**Human RH-1 Ewing sarcoma cells: proteome after inducible EWSR1-FLI1 knockdown**

RH-1 cells come from a Ewing sarcoma, a tumour driven by the EWSR1-FLI1 fusion transcription factor. They carry a doxycycline-inducible shRNA that depletes the fusion. Cells were cultured with 1 µg/ml doxycycline for 96 h or untreated, and serum was washed off before lysis.

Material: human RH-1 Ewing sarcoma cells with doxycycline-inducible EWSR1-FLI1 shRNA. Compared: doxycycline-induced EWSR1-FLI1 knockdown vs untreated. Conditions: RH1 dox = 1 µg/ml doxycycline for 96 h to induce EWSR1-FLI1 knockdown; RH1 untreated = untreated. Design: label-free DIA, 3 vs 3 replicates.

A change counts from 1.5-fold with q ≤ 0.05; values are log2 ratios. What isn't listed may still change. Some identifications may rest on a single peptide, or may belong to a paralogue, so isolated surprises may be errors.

Of 5092 proteins compared, 78 were higher and 51 lower in “RH1 dox” than in “RH1 untreated”.

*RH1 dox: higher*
S100A6 (Protein S100-A6): +1.8, 3/3 agree; FN1 (Fibronectin): +1.6, 3/3 agree; ALDH1L1 (Cytosolic 10-formyltetrahydrofolate dehydrogenase): +1.6, 3/3 agree; ALDH1A1 (Aldehyde dehydrogenase 1A1): +1.5, 3/3 agree; ITM2A (Integral membrane protein 2A): +1.4, 3/3 agree; MARCKS (Myristoylated alanine-rich C-kinase substrate): +1.4, 3/3 agree; RAC2 (Ras-related C3 botulinum toxin substrate 2): +1.4, 3/3 agree; CALD1 (Caldesmon): +1.4, 3/3 agree; BGN (Biglycan): +1.3, 3/3 agree.
ASS1 (Argininosuccinate synthase): +1.3, 3/3 agree; SLC27A3 (Long-chain fatty acid transport protein 3): +1.2, 3/3 agree; TMEM63A (Mechanosensitive cation channel TMEM63A): +1.2, 3/3 agree; SELENBP1 (Methanethiol oxidase): +1.2, 3/3 agree; EPHX1 (Epoxide hydrolase 1): +1.1, 3/3 agree; TST (Thiosulfate sulfurtransferase): +1.1, 3/3 agree; RBMS1 (RNA-binding motif, single-stranded-interacting protein 1): +1.1, 3/3 agree; FBLN1 (Fibulin-1): +1.1, 3/3 agree; ZFYVE1 (Zinc finger FYVE domain-containing protein 1): +1.0, 3/3 agree.
TP63 (Tumor protein 63): +1.0, 3/3 agree; PDLIM1 (PDZ and LIM domain protein 1): +1.0, 3/3 agree; PEG10 (Retrotransposon-derived protein PEG10): +1.0, 3/3 agree; BCAT2 (Branched-chain-amino-acid aminotransferase, mitochondrial): +1.0, 3/3 agree; CASP9 (Caspase-9): +1.0, 3/3 agree; FAHD2B (Oxaloacetate tautomerase FAHD2B, mitochondrial): +1.0, 3/3 agree; ANXA1 (Annexin A1): +1.0, 3/3 agree; CCDC158 (Coiled-coil domain-containing protein 158): +1.0, 3/3 agree; GBP2 (Guanylate-binding protein 2): +1.0, 3/3 agree.
SPARC (SPARC): +0.9, 3/3 agree; CPVL (Probable serine carboxypeptidase CPVL): +0.9, 3/3 agree; SRGAP1 (SLIT-ROBO Rho GTPase-activating protein 1): +0.9, 3/3 agree; GCSH (Glycine cleavage system H protein, mitochondrial): +0.9, 3/3 agree; GMIP (GEM-interacting protein): +0.9, 3/3 agree; INAFM2 (Putative transmembrane protein INAFM2): +0.9, 3/3 agree; GSN (Gelsolin): +0.9, 3/3 agree; RTL8C (Retrotransposon Gag-like protein 8C): +0.9, 3/3 agree; FAAP100 (Fanconi anemia core complex-associated protein 100): +0.9, 3/3 agree.
FHL3 (Four and a half LIM domains protein 3): +0.9, 3/3 agree; STING1 (Stimulator of interferon genes protein): +0.9, 3/3 agree; DUOX1 (Dual oxidase 1): +0.8, 3/3 agree; EEF2K (Eukaryotic elongation factor 2 kinase): +0.8, 3/3 agree; VIM (Vimentin): +0.8, 3/3 agree; ABAT (4-aminobutyrate aminotransferase, mitochondrial): +0.8, 3/3 agree; SCN7A (Sodium channel protein type 7 subunit alpha): +0.8, 3/3 agree; SEPTIN9 (Septin-9): +0.8, 3/3 agree; PCBD1 (Pterin-4-alpha-carbinolamine dehydratase): +0.8, 3/3 agree.
CRABP1 (Cellular retinoic acid-binding protein 1): +0.8, 3/3 agree; TPD52 (Tumor protein D52): +0.8, 3/3 agree; SPRYD4 (SPRY domain-containing protein 4): +0.8, 3/3 agree; PGS1 (CDP-diacylglycerol--glycerol-3-phosphate 3-phosphatidyltransferase, mitochondrial): +0.8, 3/3 agree; BCKDK (Branched-chain alpha-ketoacid dehydrogenase kinase): +0.8, 3/3 agree; ARHGAP31 (Rho GTPase-activating protein 31): +0.8, 3/3 agree; FNBP1L (Formin-binding protein 1-like): +0.7, 3/3 agree; TIPARP (Protein mono-ADP-ribosyltransferase TIPARP): +0.7, 3/3 agree; PROCR (Endothelial protein C receptor): +0.7, 3/3 agree.
SDC2 (Syndecan-2): +0.7, 3/3 agree; ARL6IP5 (PRA1 family protein 3): +0.7, 3/3 agree; FDXR (NADPH:adrenodoxin oxidoreductase, mitochondrial): +0.7, 3/3 agree; COTL1 (Coactosin-like protein): +0.7, 3/3 agree; VCL (Vinculin): +0.7, 3/3 agree; DPP7 (Dipeptidyl peptidase 2): +0.7, 3/3 agree; FKBP9 (Peptidyl-prolyl cis-trans isomerase FKBP9): +0.7, 3/3 agree; TP53I11 (Tumor protein p53-inducible protein 11): +0.7, 3/3 agree; SNTB2 (Beta-2-syntrophin): +0.7, 3/3 agree.
PCYOX1L (Prenylcysteine oxidase 1-like): +0.7, 3/3 agree; PAPSS2 (Bifunctional 3'-phosphoadenosine 5'-phosphosulfate synthase 2): +0.7, 3/3 agree; NIPSNAP1 (Protein NipSnap homolog 1): +0.7, 3/3 agree; MAST3 (Microtubule-associated serine/threonine-protein kinase 3): +0.7, 3/3 agree; SEPTIN11 (Septin-11): +0.7, 3/3 agree; DDAH1 (N(G),N(G)-dimethylarginine dimethylaminohydrolase 1): +0.7, 3/3 agree; ACSS2 (Acetyl-coenzyme A synthetase, cytoplasmic): +0.7, 3/3 agree; PALM (Paralemmin-1): +0.7, 3/3 agree; SURF1 (Surfeit locus protein 1): +0.6, 3/3 agree.
CALU (Calumenin): +0.6, 3/3 agree; MBOAT7 (Membrane-bound acylglycerophosphatidylinositol O-acyltransferase MBOAT7): +0.6, 3/3 agree; OPLAH (5-oxoprolinase): +0.6, 3/3 agree; ANXA4 (Annexin A4): +0.6, 3/3 agree; APOBEC3C (DNA dC->dU-editing enzyme APOBEC-3C): +0.6, 3/3 agree; C11orf68 (UPF0696 protein C11orf68): +0.6, 3/3 agree.

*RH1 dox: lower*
KAT2B (Histone acetyltransferase KAT2B): -1.5, 3/3 agree; DCLK1 (Serine/threonine-protein kinase DCLK1): -1.5, 3/3 agree; TGFB1 (Transforming growth factor beta-1 proprotein): -1.5, 3/3 agree; CES4A (Carboxylesterase 4A): -1.4, 3/3 agree; OLFML3 (Olfactomedin-like protein 3): -1.3, 3/3 agree; HLA-C (HLA class I histocompatibility antigen, C alpha chain): -1.3, 3/3 agree; PPFIA3 (Liprin-alpha-3): -1.3, 3/3 agree; HKDC1 (Hexokinase HKDC1): -1.2, 3/3 agree; SYN1 (Synapsin-1): -1.2, 3/3 agree; SPDL1 (Protein Spindly): -1.1, 3/3 agree; GKAP1 (G kinase-anchoring protein 1): -1.1, 3/3 agree; SLC26A2 (Sulfate transporter): -1.1, 3/3 agree; HLA-B (HLA class I histocompatibility antigen, B alpha chain): -1.0, 3/3 agree; IGSF3 (Immunoglobulin superfamily member 3): -1.0, 3/3 agree; NGFR (Tumor necrosis factor receptor superfamily member 16): -1.0, 3/3 agree; HLA-G (HLA class I histocompatibility antigen, alpha chain G): -0.9, 3/3 agree; TRHDE (Thyrotropin-releasing hormone-degrading ectoenzyme): -0.9, 3/3 agree; NUP50 (Nuclear pore complex protein Nup50): -0.9, 3/3 agree; MAP7D3 (MAP7 domain-containing protein 3): -0.9, 3/3 agree; RAB3IL1 (Guanine nucleotide exchange factor for Rab-3A): -0.9, 3/3 agree; ECT2 (Protein ECT2): -0.9, 3/3 agree; SCYL2 (SCY1-like protein 2): -0.9, 3/3 agree; PNMA2 (Paraneoplastic antigen Ma2): -0.8, 3/3 agree; SLC30A7 (Zinc transporter 7): -0.8, 3/3 agree; PHOSPHO1 (Phosphoethanolamine/phosphocholine phosphatase): -0.8, 3/3 agree.
FCGRT (IgG receptor FcRn large subunit p51): -0.8, 3/3 agree; TRIM25 (E3 ubiquitin/ISG15 ligase TRIM25): -0.8, 3/3 agree; CFL2 (Cofilin-2): -0.8, 3/3 agree; SKP2 (S-phase kinase-associated protein 2): -0.8, 3/3 agree; SLC7A6 (Y+L amino acid transporter 2): -0.7, 3/3 agree; KIF2C (Kinesin-like protein KIF2C): -0.7, 3/3 agree; HMCN1 (Hemicentin-1): -0.7, 3/3 agree; NIN (Ninein): -0.7, 3/3 agree; PKP1 (Plakophilin-1): -0.7, 3/3 agree; YBX3 (Y-box-binding protein 3): -0.7, 3/3 agree; PBK (Lymphokine-activated killer T-cell-originated protein kinase): -0.7, 3/3 agree; DUT (Deoxyuridine 5'-triphosphate nucleotidohydrolase, mitochondrial): -0.7, 3/3 agree; GDAP1 (Ganglioside-induced differentiation-associated protein 1): -0.7, 3/3 agree; TAPBP (Tapasin): -0.7, 3/3 agree; METTL14 (N(6)-adenosine-methyltransferase non-catalytic subunit METTL14): -0.7, 3/3 agree; NUDT15 (Nucleotide triphosphate diphosphatase NUDT15): -0.7, 3/3 agree; IL1RAP (Interleukin-1 receptor accessory protein): -0.7, 3/3 agree; GAN (Gigaxonin): -0.7, 3/3 agree; EFHD1 (EF-hand domain-containing protein D1): -0.7, 3/3 agree; OTUD5 (OTU domain-containing protein 5): -0.6, 3/3 agree; GSTM4 (Glutathione S-transferase Mu 4): -0.6, 3/3 agree; SLC5A6 (Sodium-dependent multivitamin transporter): -0.6, 3/3 agree; STAU2 (Double-stranded RNA-binding protein Staufen homolog 2): -0.6, 3/3 agree; AFG2A (ATPase family gene 2 protein homolog A): -0.6, 3/3 agree; COLGALT2 (Procollagen galactosyltransferase 2): -0.6, 3/3 agree.
ELMOD2 (ELMO domain-containing protein 2): -0.6, 3/3 agree.

Changes in this line are modest. Fibronectin, caldesmon, MARCKS and ALDH1A1 rise, while NGFR and several HLA class I chains fall. The three replicates per condition are technical replicates, parallel cultures of the one line.